Proteome of extracellular vesicles from human LNCaP prostate cancer cell culture medium (rows 1–349 of 3841)

Conditioned medium from androgen-sensitive LNCaP prostate cancer cells was cleared of cells and debris by low-speed centrifugation. It was then passed through a centrifugal microfluidic disc fitted with a 20 nm anodic aluminium oxide filter, which retains the whole range of vesicle sizes. The cells were cultured with only a trace of exosome-depleted bovine serum.

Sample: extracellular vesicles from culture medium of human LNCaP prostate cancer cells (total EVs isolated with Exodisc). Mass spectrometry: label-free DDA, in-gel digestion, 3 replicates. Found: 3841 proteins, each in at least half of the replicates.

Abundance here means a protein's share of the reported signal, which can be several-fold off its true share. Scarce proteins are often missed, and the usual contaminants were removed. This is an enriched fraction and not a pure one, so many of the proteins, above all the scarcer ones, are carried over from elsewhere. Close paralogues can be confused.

FN1 (Fibronectin): 3.4%; H4C1 (Histone H4): 3.2%; LDHA (L-lactate dehydrogenase A chain): 3%; GAPDH (Glyceraldehyde-3-phosphate dehydrogenase): 2.3%; SPON2 (Spondin-2): 2.2%; H2AC18 (Histone H2A type 2-A): 2.1%; DHRS7 (Dehydrogenase/reductase SDR family member 7): 2%; PGK1 (Phosphoglycerate kinase 1): 1.5%; HSP90AB1 (Heat shock protein HSP 90-beta): 1.5%; H2BC18 (Histone H2B type 2-F): 1.3%; NCL (Nucleolin): 1.3%; PSMA1 (Proteasome subunit alpha type-1): 1.2%; PSMB1 (Proteasome subunit beta type-1): 1.2%; TUBA1C (Tubulin alpha-1C chain): 1.1%; HSPA8 (Heat shock cognate 71 kDa protein): 1.1%; PSMA7 (Proteasome subunit alpha type-7): 1.1%; ENO1 (Alpha-enolase): 1.1%; PSMA2 (Proteasome subunit alpha type-2): 0.95%.
H3C1 (Histone H3.1): 0.93%; PSMA6 (Proteasome subunit alpha type-6): 0.93%; PSMB2 (Proteasome subunit beta type-2): 0.84%; CSE1L (Exportin-2): 0.82%; PKM (Pyruvate kinase PKM): 0.79%; H3Y2 (Histone H3.X): 0.79%; ACTB (Actin, cytoplasmic 1): 0.77%; TUBB (Tubulin beta chain): 0.67%; PSMB5 (Proteasome subunit beta type-5): 0.66%; PTGFRN (Prostaglandin F2 receptor negative regulator): 0.64%; DDX5 (Probable ATP-dependent RNA helicase DDX5): 0.63%; EEF1A1 (Elongation factor 1-alpha 1): 0.63%; VCP (Transitional endoplasmic reticulum ATPase): 0.61%; PDCD6IP (Programmed cell death 6-interacting protein): 0.61%; FASN (Fatty acid synthase): 0.61%; COL12A1 (Collagen alpha-1(XII) chain): 0.6%; PSMA3 (Proteasome subunit alpha type-3): 0.6%; SDCBP (Syntenin-1): 0.6%.
HSP90AA1 (Heat shock protein HSP 90-alpha): 0.6%; ACP3 (Prostatic acid phosphatase): 0.6%; HSPD1 (60 kDa heat shock protein, mitochondrial): 0.59%; RPS27A (Ubiquitin-ribosomal protein eS31 fusion protein): 0.58%; PSMB4 (Proteasome subunit beta type-4): 0.53%; PSMB6 (Proteasome subunit beta type-6): 0.51%; PSMA5 (Proteasome subunit alpha type-5): 0.49%; ANXA5 (Annexin A5): 0.48%; LGALS3BP (Galectin-3-binding protein): 0.48%; PSMB7 (Proteasome subunit beta type-7): 0.41%; SET (Protein SET): 0.41%; UBA1 (Ubiquitin-like modifier-activating enzyme 1): 0.4%; DYNC1H1 (Cytoplasmic dynein 1 heavy chain 1): 0.4%; PSMA4 (Proteasome subunit alpha type-4): 0.39%; CEP290 (Centrosomal protein of 290 kDa): 0.37%; HSPA1B (Heat shock 70 kDa protein 1B): 0.36%; FTH1 (Ferritin heavy chain): 0.36%; HMGB1 (High mobility group protein B1): 0.35%.
ECH1 (Delta(3,5)-Delta(2,4)-dienoyl-CoA isomerase, mitochondrial): 0.35%; LAMB2 (Laminin subunit beta-2): 0.34%; HSP90B1 (Endoplasmin): 0.33%; APEH (Acylamino-acid-releasing enzyme): 0.32%; FLNB (Filamin-B): 0.31%; EEF2 (Elongation factor 2): 0.29%; DSP (Desmoplakin): 0.28%; PSMB3 (Proteasome subunit beta type-3): 0.28%; FECH (Ferrochelatase, mitochondrial): 0.28%; XPO5 (Exportin-5): 0.28%; ACLY (ATP-citrate synthase): 0.28%; ESYT1 (Extended synaptotagmin-1): 0.28%; CAND1 (Cullin-associated NEDD8-dissociated protein 1): 0.27%; LDHB (L-lactate dehydrogenase B chain): 0.26%; MYH9 (Myosin-9): 0.25%; XRCC6 (X-ray repair cross-complementing protein 6): 0.25%; CKB (Creatine kinase B-type): 0.23%; CFI (Complement factor I): 0.23%.
TPI1 (Triosephosphate isomerase): 0.22%; ARF1 (ADP-ribosylation factor 1): 0.21%; LRBA (Lipopolysaccharide-responsive and beige-like anchor protein): 0.21%; ALDOA (Fructose-bisphosphate aldolase A): 0.21%; EEF1G (Elongation factor 1-gamma): 0.21%; ADAM10 (Disintegrin and metalloproteinase domain-containing protein 10): 0.2%; GANAB (Neutral alpha-glucosidase AB): 0.19%; LAMC1 (Laminin subunit gamma-1): 0.19%; MACROH2A1 (Core histone macro-H2A.1): 0.19%; TSG101 (Tumor susceptibility gene 101 protein): 0.19%; PRDX1 (Peroxiredoxin-1): 0.19%; LAMA5 (Laminin subunit alpha-5): 0.18%; RPLP0 (Large ribosomal subunit protein uL10): 0.18%; PRDX6 (Peroxiredoxin-6): 0.18%; CLTC (Clathrin heavy chain 1): 0.18%; RAN (GTP-binding nuclear protein Ran): 0.18%; PHGDH (D-3-phosphoglycerate dehydrogenase): 0.18%; TALDO1 (Transaldolase): 0.18%.
ARRDC1 (Arrestin domain-containing protein 1): 0.17%; HSPA5 (Endoplasmic reticulum chaperone BiP): 0.17%; GSR (Glutathione reductase, mitochondrial): 0.17%; PLOD1 (Procollagen-lysine,2-oxoglutarate 5-dioxygenase 1): 0.17%; KPNB1 (Importin subunit beta-1): 0.17%; NPM1 (Nucleophosmin): 0.17%; ATP5F1A (ATP synthase F(1) complex subunit alpha, mitochondrial): 0.17%; CNDP2 (Cytosolic non-specific dipeptidase): 0.16%; DLD (Dihydrolipoyl dehydrogenase, mitochondrial): 0.16%; KRT18 (Keratin, type I cytoskeletal 18): 0.16%; SQOR (Sulfide:quinone oxidoreductase, mitochondrial): 0.16%; DLST (Dihydrolipoyllysine-residue succinyltransferase component of 2-oxoglutarate dehydrogenase complex, mitochondrial): 0.15%; AARS1 (Alanine--tRNA ligase, cytoplasmic): 0.15%; ATP5F1B (ATP synthase F(1) complex subunit beta, mitochondrial): 0.15%; EIF4A1 (Eukaryotic initiation factor 4A-I): 0.15%; GSTM3 (Glutathione S-transferase Mu 3): 0.14%; HUWE1 (E3 ubiquitin-protein ligase HUWE1): 0.14%; PRDX2 (Peroxiredoxin-2): 0.14%.
NPEPPS (Puromycin-sensitive aminopeptidase): 0.14%; CDH1 (Cadherin-1): 0.14%; ATIC (Bifunctional purine biosynthesis protein ATIC): 0.14%; PLEC (Plectin): 0.13%; FOLH1 (Glutamate carboxypeptidase 2): 0.13%; MDH2 (Malate dehydrogenase, mitochondrial): 0.13%; RPSA (Small ribosomal subunit protein uS2): 0.13%; FKBP4 (Peptidyl-prolyl cis-trans isomerase FKBP4): 0.13%; MME (Neprilysin): 0.13%; PGAM1 (Phosphoglycerate mutase 1): 0.13%; ANXA6 (Annexin A6): 0.13%; ILF2 (Interleukin enhancer-binding factor 2): 0.13%; SELENBP1 (Methanethiol oxidase): 0.13%; FAT1 (Protocadherin Fat 1): 0.13%; PSMC6 (26S proteasome regulatory subunit 10B): 0.13%; PSMD11 (26S proteasome non-ATPase regulatory subunit 11): 0.13%; SUCLG1 (Succinate--CoA ligase [ADP/GDP-forming] subunit alpha, mitochondrial): 0.12%; MTHFD1 (C-1-tetrahydrofolate synthase, cytoplasmic): 0.12%.
SHMT2 (Serine hydroxymethyltransferase, mitochondrial): 0.12%; ITGA2 (Integrin alpha-2): 0.12%; QSOX1 (Sulfhydryl oxidase 1): 0.12%; AGRN (Agrin): 0.12%; P4HB (Protein disulfide-isomerase): 0.12%; GDF15 (Growth/differentiation factor 15): 0.12%; EPRS1 (Bifunctional glutamate/proline--tRNA ligase): 0.12%; JUP (Junction plakoglobin): 0.12%; PPIA (Peptidyl-prolyl cis-trans isomerase A): 0.12%; CTSH (Pro-cathepsin H): 0.12%; AHCY (Adenosylhomocysteinase): 0.12%; PDIA3 (Protein disulfide-isomerase A3): 0.12%; ATP6AP2 (Renin receptor): 0.12%; XRCC5 (X-ray repair cross-complementing protein 5): 0.12%; IGSF8 (Immunoglobulin superfamily member 8): 0.12%; HSPB1 (Heat shock protein beta-1): 0.11%; CCT8 (T-complex protein 1 subunit theta): 0.11%; ANXA7 (Annexin A7): 0.11%.
SYNCRIP (Heterogeneous nuclear ribonucleoprotein Q): 0.11%; SORD (Sorbitol dehydrogenase): 0.11%; RAP1B (Ras-related protein Rap-1b): 0.11%; EPHX1 (Epoxide hydrolase 1): 0.11%; PTPRF (Receptor-type tyrosine-protein phosphatase F): 0.11%; IDH1 (Isocitrate dehydrogenase [NADP] cytoplasmic): 0.1%; PPP2R1A (Serine/threonine-protein phosphatase 2A 65 kDa regulatory subunit A alpha isoform): 0.1%; PGD (6-phosphogluconate dehydrogenase, decarboxylating): 0.1%; PRDX4 (Peroxiredoxin-4): 0.1%; CFL1 (Cofilin-1): 0.1%; PYGB (Glycogen phosphorylase, brain form): 0.1%; YWHAE (14-3-3 protein epsilon): 0.1%; GLUD1 (Glutamate dehydrogenase 1, mitochondrial): 0.1%; SRSF1 (Serine/arginine-rich splicing factor 1): 0.1%; HEATR1 (HEAT repeat-containing protein 1): 0.1%; TXNRD1 (Thioredoxin reductase 1, cytoplasmic): 0.099%; PPIB (Peptidyl-prolyl cis-trans isomerase B): 0.098%; CAT (Catalase): 0.098%.
CLIC1 (Chloride intracellular channel protein 1): 0.097%; MYO6 (Unconventional myosin-VI): 0.097%; RAE1 (mRNA export factor RAE1): 0.095%; TUBB4B (Tubulin beta-4B chain): 0.094%; CD9 (CD9 antigen): 0.094%; PXDN (Peroxidasin homolog): 0.093%; CCT2 (T-complex protein 1 subunit beta): 0.093%; ANXA11 (Annexin A11): 0.092%; MMP14 (Matrix metalloproteinase-14): 0.091%; RPL10A (Large ribosomal subunit protein uL1): 0.091%; PSMC4 (26S proteasome regulatory subunit 6B): 0.09%; CTNNB1 (Catenin beta-1): 0.089%; ALDH9A1 (4-trimethylaminobutyraldehyde dehydrogenase): 0.089%; RTN3 (Reticulon-3): 0.089%; GPI (Glucose-6-phosphate isomerase): 0.089%; HNRNPK (Heterogeneous nuclear ribonucleoprotein K): 0.088%; SEC24D (Protein transport protein Sec24D): 0.088%; TKFC (Triokinase/FMN cyclase): 0.086%.
TRIM28 (Transcription intermediary factor 1-beta): 0.086%; PSMC2 (26S proteasome regulatory subunit 7): 0.085%; PGM1 (Phosphoglucomutase-1): 0.083%; CCT3 (T-complex protein 1 subunit gamma): 0.083%; RPS3 (Small ribosomal subunit protein uS3): 0.083%; RNPEP (Aminopeptidase B): 0.083%; NAPA (Alpha-soluble NSF attachment protein): 0.083%; COPA (Coatomer subunit alpha): 0.082%; IARS1 (Isoleucine--tRNA ligase, cytoplasmic): 0.081%; PFN1 (Profilin-1): 0.081%; TSPAN14 (Tetraspanin-14): 0.08%; TUBA4A (Tubulin alpha-4A chain): 0.079%; CPE (Carboxypeptidase E): 0.079%; CCT4 (T-complex protein 1 subunit delta): 0.079%; MYH10 (Myosin-10): 0.079%; PSMD13 (26S proteasome non-ATPase regulatory subunit 13): 0.079%; VPS35 (Vacuolar protein sorting-associated protein 35): 0.078%; ADAMTS1 (A disintegrin and metalloproteinase with thrombospondin motifs 1): 0.078%.
BROX (BRO1 domain-containing protein BROX): 0.077%; USP5 (Ubiquitin carboxyl-terminal hydrolase 5): 0.076%; KRT8 (Keratin, type II cytoskeletal 8): 0.075%; PSMD2 (26S proteasome non-ATPase regulatory subunit 2): 0.075%; PSMD7 (26S proteasome non-ATPase regulatory subunit 7): 0.074%; HSPA4 (Heat shock 70 kDa protein 4): 0.073%; ANP32A (Acidic leucine-rich nuclear phosphoprotein 32 family member A): 0.072%; APEX1 (DNA repair nuclease/redox regulator APEX1): 0.072%; COPS4 (COP9 signalosome complex subunit 4): 0.071%; APRT (Adenine phosphoribosyltransferase): 0.071%; ACTN4 (Alpha-actinin-4): 0.071%; XPO1 (Exportin-1): 0.071%; PARP1 (Poly [ADP-ribose] polymerase 1): 0.071%; RAC1 (Ras-related C3 botulinum toxin substrate 1): 0.07%; APLP2 (Amyloid beta precursor like protein 2): 0.069%; ST3GAL1 (CMP-N-acetylneuraminate-beta-galactosamide-alpha-2,3-sialyltransferase 1): 0.068%; TOP1 (DNA topoisomerase 1): 0.068%; CCAR2 (Cell cycle and apoptosis regulator protein 2): 0.068%.
STRAP (Serine-threonine kinase receptor-associated protein): 0.067%; TCP1 (T-complex protein 1 subunit alpha): 0.067%; BCHE (Cholinesterase): 0.067%; RAB11B (Ras-related protein Rab-11B): 0.066%; FLNA (Filamin-A): 0.066%; SLC44A1 (Choline transporter-like protein 1): 0.066%; VCL (Vinculin): 0.065%; KATNAL2 (Katanin p60 ATPase-containing subunit A-like 2): 0.065%; EIF3A (Eukaryotic translation initiation factor 3 subunit A): 0.065%; ILF3 (Interleukin enhancer-binding factor 3): 0.065%; CTSD (Cathepsin D): 0.065%; COPS2 (COP9 signalosome complex subunit 2): 0.065%; HMGB2 (High mobility group protein B2): 0.064%; TARS1 (Threonine--tRNA ligase 1, cytoplasmic): 0.064%; PAICS (Bifunctional phosphoribosylaminoimidazole carboxylase/phosphoribosylaminoimidazole succinocarboxamide synthetase): 0.064%; TLN1 (Talin-1): 0.064%; MAP1B (Microtubule-associated protein 1B): 0.064%; H2AX (Histone H2AX): 0.064%.
GPD2 (Glycerol-3-phosphate dehydrogenase, mitochondrial): 0.063%; CBR1 (Carbonyl reductase [NADPH] 1): 0.063%; RACK1 (Small ribosomal subunit protein RACK1): 0.062%; PRPF8 (Pre-mRNA-processing-splicing factor 8): 0.062%; GASK1B (Golgi-associated kinase 1B): 0.062%; MAOA (Amine oxidase [flavin-containing] A): 0.062%; HYOU1 (Hypoxia up-regulated protein 1): 0.061%; TFRC (Transferrin receptor protein 1): 0.061%; PA2G4 (Proliferation-associated protein 2G4): 0.061%; PDCD6 (Programmed cell death protein 6): 0.061%; RUVBL1 (RuvB-like 1): 0.061%; NCAM2 (Neural cell adhesion molecule 2): 0.06%; CTNNA1 (Catenin alpha-1): 0.06%; ANPEP (Aminopeptidase N): 0.06%; CPNE3 (Copine-3): 0.06%; ATP6V1A (V-type proton ATPase catalytic subunit A): 0.06%; SOD3 (Extracellular superoxide dismutase [Cu-Zn]): 0.06%; CALR (Calreticulin): 0.06%.
SEC31A (Protein transport protein Sec31A): 0.059%; H2BC20P (Putative histone H2B type 2-C): 0.059%; PTK7 (Inactive tyrosine-protein kinase 7): 0.059%; ATP1A1 (Sodium/potassium-transporting ATPase subunit alpha-1): 0.059%; PPA1 (Inorganic pyrophosphatase): 0.059%; CLSTN1 (Calsyntenin-1): 0.059%; GDI2 (Rab GDP dissociation inhibitor beta): 0.058%; CS (Citrate synthase, mitochondrial): 0.058%; UGP2 (UTP--glucose-1-phosphate uridylyltransferase): 0.058%; PPP2R2A (Serine/threonine-protein phosphatase 2A 55 kDa regulatory subunit B alpha isoform): 0.058%; NAPRT (Nicotinate phosphoribosyltransferase): 0.058%; CCT7 (T-complex protein 1 subunit eta): 0.057%; RPL12 (Large ribosomal subunit protein uL11): 0.057%; TOLLIP (Toll-interacting protein): 0.057%; RAB7A (Ras-related protein Rab-7a): 0.056%; CCT6A (T-complex protein 1 subunit zeta): 0.055%; HSPA9 (Stress-70 protein, mitochondrial): 0.054%; FARSB (Phenylalanine--tRNA ligase beta subunit): 0.054%.
PSMC5 (26S proteasome regulatory subunit 8): 0.054%; HNRNPD (Heterogeneous nuclear ribonucleoprotein D0): 0.054%; SND1 (Staphylococcal nuclease domain-containing protein 1): 0.053%; ANK3 (Ankyrin-3): 0.053%; AKR1A1 (Aldo-keto reductase family 1 member A1): 0.053%; ACO2 (Aconitate hydratase, mitochondrial): 0.052%; ALDOC (Fructose-bisphosphate aldolase C): 0.052%; CCT5 (T-complex protein 1 subunit epsilon): 0.052%; SARS1 (Serine--tRNA ligase, cytoplasmic): 0.052%; PRKDC (DNA-dependent protein kinase catalytic subunit): 0.052%; DSG2 (Desmoglein-2): 0.052%; AOC1 (Diamine oxidase [copper-containing]): 0.051%; COPB1 (Coatomer subunit beta): 0.051%; AGL (Glycogen debranching enzyme): 0.051%; RARS1 (Arginine--tRNA ligase, cytoplasmic): 0.051%; SPTAN1 (Spectrin alpha chain, non-erythrocytic 1): 0.051%; RUVBL2 (RuvB-like 2): 0.051%; GARS1 (Glycine--tRNA ligase): 0.05%.
PCK2 (Phosphoenolpyruvate carboxykinase [GTP], mitochondrial): 0.05%; SSB (Lupus La protein): 0.05%; RAB14 (Ras-related protein Rab-14): 0.05%; ANXA2 (Annexin A2): 0.05%; TKT (Transketolase): 0.049%; NQO1 (NAD(P)H dehydrogenase [quinone] 1): 0.049%; COPS6 (COP9 signalosome complex subunit 6): 0.049%; EIF3F (Eukaryotic translation initiation factor 3 subunit F): 0.049%; RBBP7 (Histone-binding protein RBBP7): 0.049%; PSMC3 (26S proteasome regulatory subunit 6A): 0.049%; USP11 (Ubiquitin carboxyl-terminal hydrolase 11): 0.048%; SYNGR2 (Synaptogyrin-2): 0.048%; PABPC1 (Polyadenylate-binding protein 1): 0.048%; HNRNPA2B1 (Heterogeneous nuclear ribonucleoproteins A2/B1): 0.047%; BLVRA (Biliverdin reductase A): 0.047%; SERINC5 (Serine incorporator 5): 0.047%; PDIA4 (Protein disulfide-isomerase A4): 0.047%; DNPEP (Aspartyl aminopeptidase): 0.047%.
RPS18 (Small ribosomal subunit protein uS13): 0.047%; IGF2R (Cation-independent mannose-6-phosphate receptor): 0.046%; LRP1 (Prolow-density lipoprotein receptor-related protein 1): 0.046%; GSTO1 (Glutathione S-transferase omega-1): 0.046%; RPS4X (Small ribosomal subunit protein eS4, X isoform): 0.046%; PSMC1 (26S proteasome regulatory subunit 4): 0.046%; ACTR3 (Actin-related protein 3): 0.046%; HNRNPH1 (Heterogeneous nuclear ribonucleoprotein H): 0.046%; AP2B1 (AP-2 complex subunit beta): 0.046%; SORL1 (Sortilin-related receptor): 0.045%; DHX9 (ATP-dependent RNA helicase A): 0.045%; TUFM (Elongation factor Tu, mitochondrial): 0.045%; NADK2 (NAD kinase 2, mitochondrial): 0.045%; HNRNPA1 (Heterogeneous nuclear ribonucleoprotein A1): 0.045%; BLMH (Bleomycin hydrolase): 0.045%; USO1 (General vesicular transport factor p115): 0.045%; OLA1 (Obg-like ATPase 1): 0.045%; ANXA4 (Annexin A4): 0.044%.
HSPG2 (Basement membrane-specific heparan sulfate proteoglycan core protein): 0.044%; NARS1 (Asparagine--tRNA ligase, cytoplasmic): 0.044%; EIF3C (Eukaryotic translation initiation factor 3 subunit C): 0.044%; SF3B1 (Splicing factor 3B subunit 1): 0.044%; WDR1 (WD repeat-containing protein 1): 0.044%; SRSF6 (Serine/arginine-rich splicing factor 6): 0.044%; ACO1 (Cytoplasmic aconitate hydratase): 0.043%; SLC44A2 (Choline transporter-like protein 2): 0.043%; PRDX3 (Thioredoxin-dependent peroxide reductase, mitochondrial): 0.043%; CHID1 (Chitinase domain-containing protein 1): 0.043%; GSN (Gelsolin): 0.043%; LAP3 (Cytosol aminopeptidase): 0.043%; PSMD6 (26S proteasome non-ATPase regulatory subunit 6): 0.042%; RAB10 (Ras-related protein Rab-10): 0.042%; DARS1 (Aspartate--tRNA ligase, cytoplasmic): 0.042%; HNRNPU (Heterogeneous nuclear ribonucleoprotein U): 0.042%; STEAP2 (Metalloreductase STEAP2): 0.042%; DCXR (L-xylulose reductase): 0.041%.
SFPQ (Splicing factor, proline- and glutamine-rich): 0.041%; AIDA (Axin interactor, dorsalization-associated protein): 0.041%; RPS16 (Small ribosomal subunit protein uS9): 0.041%; HEXB (Beta-hexosaminidase subunit beta): 0.041%; GCN1 (Stalled ribosome sensor GCN1): 0.041%; P4HA1 (Prolyl 4-hydroxylase subunit alpha-1): 0.04%; ITM2B (Integral membrane protein 2B): 0.04%.

Known vesicle cargo is prominent, including syntenin-1, ALIX (PDCD6IP), PTGFRN, annexin A5 and galectin-3-binding protein, together with many 20S proteasome subunits and histones. Prostatic acid phosphatase and the secreted matricellular protein spondin-2 rank high, while prostate-specific antigen is detected at a much lower level. Filter-based isolation also retains co-isolated material such as fibronectin and nucleosomal histones, so not every protein listed need be vesicle-enclosed.